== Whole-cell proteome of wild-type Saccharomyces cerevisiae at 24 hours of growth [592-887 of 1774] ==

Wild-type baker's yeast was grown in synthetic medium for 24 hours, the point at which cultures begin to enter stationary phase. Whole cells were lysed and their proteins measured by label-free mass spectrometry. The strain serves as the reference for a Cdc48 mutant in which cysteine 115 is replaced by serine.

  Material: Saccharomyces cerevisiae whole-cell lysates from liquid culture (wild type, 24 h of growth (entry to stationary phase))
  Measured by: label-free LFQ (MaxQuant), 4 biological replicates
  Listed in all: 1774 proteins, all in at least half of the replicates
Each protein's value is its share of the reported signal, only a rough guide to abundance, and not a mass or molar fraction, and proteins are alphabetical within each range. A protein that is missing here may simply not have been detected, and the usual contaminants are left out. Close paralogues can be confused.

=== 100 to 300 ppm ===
ADP,ATP carrier protein 1 (AAC1); ARS-binding factor 2, mitochondrial (ABF2); Alcohol dehydrogenase 3, mitochondrial (ADH3); Mitochondrial inner membrane m-AAA protease component YTA10 (AFG3); Actin-interacting protein 1 (AIP1); Aldehyde dehydrogenase 5, mitochondrial (ALD5); Alanine aminotransferase, mitochondrial (ALT1); D-arabinose dehydrogenase [NAD(P)+] heavy chain (ARA1); ABC transporter ATP-binding protein ARB1 (ARB1); Vacuolar-sorting protein BRO1 (BRO1); Ubiquitin ligase-binding protein BUL1 (BUL1); NADH-cytochrome b5 reductase 1 (CBR1); T-complex protein 1 subunit delta (CCT4); Ubiquitin-conjugating enzyme E2-34 kDa (CDC34); mRNA-capping enzyme subunit beta (CET1); Probable electron transfer flavoprotein subunit beta (CIR1); Citrate synthase, peroxisomal (CIT2); Calcium/calmodulin-dependent protein kinase II (CMK2); Peptidyl-prolyl cis-trans isomerase C, mitochondrial (CPR3); m7GpppX diphosphatase (DCS1); Inactive diphosphatase DCS2 (DCS2); ATP-dependent RNA helicase DHH1 (DHH1); Diphthine methyl ester synthase (DPH5); Protein EAP1 (EAP1); Ribosomal RNA small subunit methyltransferase NEP1 (EMG1); Delta(7)-sterol 5(6)-desaturase ERG3 (ERG3); Protein adenylyltransferase SelO, mitochondrial (FMP40).
Uracil phosphoribosyltransferase (FUR1); Translation initiation factor eIF2B subunit gamma (GCD1); Glycine cleavage system H protein, mitochondrial (GCV3); ADP-ribosylation factor-binding protein GGA2 (GGA2); 1,4-alpha-glucan-branching enzyme (GLC3); ADP-ribosylation factor GTPase-activating protein GLO3 (GLO3); Glycogen [starch] synthase isoform 1 (GSY1); Serine/threonine-protein kinase HAL5 (HAL5); ATP-dependent RNA helicase HAS1 (HAS1); Oxygen-dependent coproporphyrinogen-III oxidase (HEM13); 12 kDa heat shock protein (HSP12); Isopentenyl-diphosphate delta-isomerase (IDI1); Inosine-5'-monophosphate dehydrogenase 4 (IMD4); Protein ISD11 (ISD11); Increased sodium tolerance protein 2 (IST2); Importin subunit beta-1 (KAP95); Heat shock protein 70 homolog LHS1 (LHS1); Putative mitochondrial cysteine synthase (MCY1); Midasin (MDN1); Sulfite reductase [NADPH] flavoprotein component (MET10); mRNA export factor MEX67 (MEX67); Malate synthase 1 (MLS1); Rab proteins geranylgeranyltransferase component A (MRS6); Nucleosome assembly protein (NAP1); ATP-dependent (S)-NAD(P)H-hydrate dehydratase (NNR2); Serine/arginine (SR)-type shuttling mRNA binding protein NPL3 (NPL3); 5-oxoprolinase (OXP1).
Actin cytoskeleton-regulatory complex protein PAN1 (PAN1); Protein PAR32 (PAR32); Phosphoacetylglucosamine mutase (PCM1); Peroxisomal membrane protein PMP27 (PEX11); Proteasome subunit beta type-5 (PRE2); Proteasome subunit alpha type-4 (PRE6); Ribose-phosphate pyrophosphokinase 1 (PRS1); Ribose-phosphate pyrophosphokinase 3 (PRS3); Nuclear and cytoplasmic polyadenylated RNA-binding protein PUB1 (PUB1); Proteasome subunit beta type-3 (PUP3); Thiosulfate:glutathione sulfurtransferase (RDL1); Ran GTPase-activating protein 1 (RNA1); DNA-directed RNA polymerase I subunit RPA135 (RPA135); Large ribosomal subunit protein uL13A (RPL16A); Large ribosomal subunit protein eL22A (RPL22A); Large ribosomal subunit protein uL4B (RPL4B); 26S proteasome regulatory subunit RPN3 (RPN3); DNA-directed RNA polymerase II subunit RPB1 (RPO21); rRNA biogenesis protein RRP5 (RRP5); Small ribosomal subunit protein mS29 (RSM23); Small ribosomal subunit protein uS7m (RSM7); Protein SDS24 (SDS24); Protein transport protein SEC61 (SEC61); D-3-phosphoglycerate dehydrogenase 2 (SER33); SED5-binding protein 3 (SFB3); UBX domain-containing protein 1 (SHP1); Actin cytoskeleton-regulatory complex protein SLA1 (SLA1).
Protein SLA2 (SLA2); Carbon catabolite-derepressing protein kinase (SNF1); Transcription elongation factor SPT5 (SPT5); Iron-sulfur cluster biogenesis chaperone, mitochondrial (SSQ1); Suppressor of yeast profilin deletion (SYP1); Mitochondrial import receptor subunit TOM40 (TOM40); cAMP-dependent protein kinase type 2 (TPK2); Multifunctional tryptophan biosynthesis protein (TRP3); Thioredoxin-1 (TRX1); Transposon Ty1-BL Gag-Pol polyprotein (TY1B-BL/TY1B-MR1); Ubiquitin fusion degradation protein 1 (UFD1); V-type proton ATPase subunit d (VMA6); Vacuolar protein sorting-associated protein 29 (VPS29); Uncharacterized protein YBR053C (YBR053C); Uncharacterized glycosyl hydrolase YBR056W (YBR056W); Metal resistance protein YCF1 (YCF1); Eukaryotic translation initiation factor 2A (YGR054W); Uncharacterized trans-sulfuration enzyme YHR112C (YHR112C); IML2-like protein YKR018C (YKR018C); Cysteine--tRNA ligase (YNL247W); UPF0674 endoplasmic reticulum membrane protein YNR021W (YNR021W); Uncharacterized protein YPR148C (YPR148C); GTP-binding protein YPT1 (YPT1); GTP-binding protein YPT32/YPT11 (YPT32); GTP-binding protein YPT52 (YPT52); Ran-specific GTPase-activating protein 1 (YRB1).

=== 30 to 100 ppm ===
Alanine/arginine aminopeptidase (AAP1); Phosphoribosylaminoimidazole-succinocarboxamide synthase (ADE1); Amidophosphoribosyltransferase (ADE4); Altered inheritance of mitochondria protein 24, mitochondrial (AIM24); Altered inheritance of mitochondria protein 41, mitochondrial (AIM41); Lysophospholipid acyltransferase (ALE1); Actin patches distal protein 1 (APD1); Actin-related protein 2/3 complex subunit 1 (ARC40); ADP-ribosylation factor 1 (ARF1); Acetylornithine aminotransferase, mitochondrial (ARG8); NADPH-dependent aldehyde reductase ARI1 (ARI1); Phospho-2-dehydro-3-deoxyheptonate aldolase, phenylalanine-inhibited (ARO3); Actin-related protein 2 (ARP2); Nucleoporin ASM4 (ASM4); Autophagy-related protein 27 (ATG27); Protein BCH1 (BCH1); (R,R)-butanediol dehydrogenase (BDH1).
Dethiobiotin synthetase (BIO4); Kynureninase (BNA5); Biotin--protein ligase (BPL1); Carnitine O-acetyltransferase, mitochondrial (CAT2); Covalently-linked cell wall protein 14 (CCW14); Hsp90 co-chaperone Cdc37 (CDC37); EKC/KEOPS complex subunit CGI121 (CGI121); Casein kinase II subunit alpha' (CKA2); Choline kinase (CKI1); Serine/threonine-protein phosphatase 2B catalytic subunit A1 (CNA1); MIOREX complex component 2 (COQ11); Ubiquinone biosynthesis monooxygenase COQ6, mitochondrial (COQ6); Cytochrome c oxidase assembly protein COX20, mitochondrial (COX20); Exportin-1 (CRM1); Coronin-like protein (CRN1); Importin alpha re-exporter (CSE1); Cu(2+) suppressing and bleomycin sensitive protein 1 (CUB1).
Cytochrome c1, heme protein, mitochondrial (CYT1); RNA polymerase II degradation factor 1 (DEF1); D-2-hydroxyglutarate--pyruvate transhydrogenase DLD2 (DLD2); Transcription elongation factor S-II (DST1); Elongator complex protein 2 (ELP2); Essential nuclear protein 1 (ENP1); Lanosterol 14-alpha demethylase CYP51 (ERG11); Sterol-4-alpha-carboxylate 3-dehydrogenase ERG26, decarboxylating (ERG26); Delta(24(24(1)))-sterol reductase ERG4 (ERG4); Protein ERP1 (ERP1); Oxaloacetate tautomerase FMP41, mitochondrial (FMP41); Folic acid synthesis protein FOL1 (FOL1); GTP cyclohydrolase 1 (FOL2); SWIRM domain-containing protein FUN19 (FUN19); Translation initiation factor eIF2B subunit epsilon (GCD6); eIF-2-alpha kinase activator GCN1 (GCN1); Protein GCN20 (GCN20).
ADP-ribosylation factor GTPase-activating protein GCS1 (GCS1); Glutamate synthase [NADH] (GLT1); Low specificity L-threonine aldolase (GLY1); GPI transamidase component GPI16 (GPI16); Phosphoglycerate mutase 2 (GPM2); NADPH-dependent methylglyoxal reductase GRE2 (GRE2); Hsp90 co-chaperone HCH1 (HCH1); Elongation factor 3B (HEF3); Heterogeneous nuclear rnp K-like protein 2 (HEK2); 3-hydroxy-3-methylglutaryl-coenzyme A reductase 2 (HMG2); Putative glycosyltransferase HOC1 (HOC1); Protein HRI1 (HRI1); Histone H2A.Z (HTZ1); Glutathione peroxidase-like peroxiredoxin HYR1 (HYR1); Isocitrate dehydrogenase [NAD] subunit 1, mitochondrial (IDH1); Importin subunit beta-2 (KAP104); Glycolipid 2-alpha-mannosyltransferase (KRE2).
KRR1 small subunit processome component (KRR1); Probable mannosyltransferase KTR3 (KTR3); Leucine aminopeptidase 2 (LAP2); LAS seventeen-binding protein 5 (LSB5); Metacaspase-1 (MCA1); DNA replication licensing factor MCM2 (MCM2); DNA replication licensing factor MCM4 (MCM4); ATP-dependent clpX-like chaperone, mitochondrial (MCX1); Malate dehydrogenase, cytoplasmic (MDH2); Mitochondrial distribution and morphology protein 38 (MDM38); MICOS complex subunit MIC60 (MIC60); Large ribosomal subunit protein bL12m (MNP1); Mitochondrial peculiar membrane protein 1 (MPM1); Large ribosomal subunit protein uL14m (MRPL38); Protein MSS51, mitochondrial (MSS51); Maintenance of telomere capping protein 1 (MTC1); ATP-dependent RNA helicase DOB1 (MTR4).
Myosin-2 (MYO2); Myosin-5 (MYO5); Nucleolar complex protein 2 (NOC2); rRNA 2'-O-methyltransferase fibrillarin (NOP1); Cytosolic neutral trehalase (NTH1); Nucleoporin NUP100/NSP100 (NUP100); Nucleoporin NUP57 (NUP57); Nucleoporin NUP60 (NUP60); Nucleus-vacuole junction protein 2 (NVJ2); Vacuolar v-SNARE NYV1 (NYV1); Mitochondrial 2-oxodicarboxylate carrier 1 (ODC1); Protein ORM2 (ORM2); Presequence translocated-associated motor subunit PAM17, mitochondrial (PAM17); Deadenylation-dependent mRNA-decapping factor PAT1 (PAT1); Protein PBP4 (PBP4); Pyruvate decarboxylase isozyme 3 (PDC6); Pyridoxamine 5'-phosphate oxidase (PDX3).
Phosphoglucomutase 1 (PGM1); RNA-binding protein PIN4 (PIN4); Calcium-transporting ATPase 1 (PMR1); FACT complex subunit POB3 (POB3); NADH kinase POS5, mitochondrial (POS5); Proteasome subunit alpha type-3 (PRE9); Phosphoribomutase (PRM15); Gamma-glutamyl phosphate reductase (PRO2); Protein phosphatase 2C homolog 3 (PTC3); [Pyruvate dehydrogenase [acetyl-transferring]]-phosphatase 1, mitochondrial (PTC5); Peptidyl-tRNA hydrolase 2 (PTH2); Pyruvate carboxylase 2 (PYC2); Polyol phosphate phosphatase PYP1 (PYP1); Replication factor C subunit 2 (RFC2); Large ribosomal subunit protein uL2m (RML2); Ribonuclease T2-like (RNY1); Large ribosomal subunit protein eL30 (RPL30).
Large ribosomal subunit protein eL37A (RPL37A); Large ribosomal subunit protein eL42B (RPL42B/RPL42A); 26S proteasome regulatory subunit RPN5 (RPN5); 26S proteasome regulatory subunit RPN6 (RPN6); 26S proteasome regulatory subunit RPN8 (RPN8); Large ribosomal subunit protein P2B (RPP2B); Small ribosomal subunit protein eS30B (RPS30B/RPS30A); 26S proteasome regulatory subunit 7 homolog (RPT1); Exosome complex component RRP46 (RRP46); Exosome complex exonuclease RRP6 (RRP6); Small ribosomal subunit protein mS46 (RSM28); E3 ubiquitin-protein ligase RSP5 (RSP5); Reduced viability upon starvation protein 167 (RVS167); Homocysteine S-methyltransferase 2 (SAM4/YMR321C); Protein transport protein SEC13 (SEC13); Protein transport protein SEC24 (SEC24); Protein SEY1 (SEY1).
Protein arginine N-methyltransferase SFM1 (SFM1); SWI5-dependent HO expression protein 3 (SHE3); Seventh homolog of septin 1 (SHS1); Phosphopantothenoylcysteine decarboxylase subunit SIS2 (SIS2); Serine/threonine-protein kinase SKY1 (SKY1); Protein SLF1 (SLF1); 6-phosphogluconolactonase-like protein 2 (SOL2); Sporulation-specific wall maturation protein (SPS100); Guanine nucleotide exchange factor SRM1 (SRM1); Signal recognition particle subunit SRP54 (SRP54); Guanine nucleotide-binding protein subunit beta (STE4); Invertase 2 (SUC2); Eukaryotic translation initiation factor 2 subunit beta (SUI3); SMY2 homolog 2 (SYH1); Alpha N-terminal protein methyltransferase 1 (TAE1); tRNA acetyltransferase TAN1 (TAN1); Putative oxidoreductase TDA3 (TDA3).
Thiamine biosynthetic bifunctional enzyme (THI6); Protein THO1 (THO1); Protein TMA108 (TMA108); Trehalose synthase complex regulatory subunit TPS3 (TPS3); tRNA (guanine(26)-N(2))-dimethyltransferase, mitochondrial (TRM1); tRNA (guanine(37)-N(1))-methyltransferase (TRM5); General transcriptional corepressor TUP1 (TUP1); Twinfilin-1 (TWF1); Ubiquitin-conjugating enzyme E2 1 (UBC1); Ubiquitin-conjugating enzyme E2 13 (UBC13); Ubiquitin carboxyl-terminal hydrolase 6 (UBP6); E4 ubiquitin-protein ligase UFD2 (UFD2); CTP synthase 2 (URA8); U3 small nucleolar RNA-associated protein 13 (UTP13); Small ribosomal subunit protein uS3m (VAR1); Inositol hexakisphosphate and diphosphoinositol-pentakisphosphate kinase (VIP1); Xylulose kinase (XKS1).
Dual specificity protein kinase YAK1 (YAK1); MYG1 protein YER156C (YER156C); Endoplasmic reticulum transmembrane protein 1 (YET1); S-formylglutathione hydrolase (YJL068C); Uncharacterized oxidoreductase YJR096W (YJR096W); Free methionine-R-sulfoxide reductase (YKL069W); Uncharacterized SVF1-like protein YLR225C (YLR225C); Uncharacterized protein YLR257W (YLR257W); Mitochondrial glycine transporter YMC1 (YMC1); Mitochondrial inner membrane i-AAA protease supercomplex subunit YME1 (YME1); Damage-control phosphatase YMR027W (YMR027W); Uncharacterized protein YMR178W (YMR178W); Probable dipeptidyl peptidase 3 (YOL057W); Uncharacterized protein YOL098C (YOL098C); Serine/threonine-protein kinase YPK2/YKR2 (YPK2); Lipid droplet-associated triacylglycerol lipase (YPR147C); Ypt/Rab-type GTPase YPT7 (YPT7).
Ran-specific GTPase-activating protein 2 (YRB2); Protein ZEO1 (ZEO1).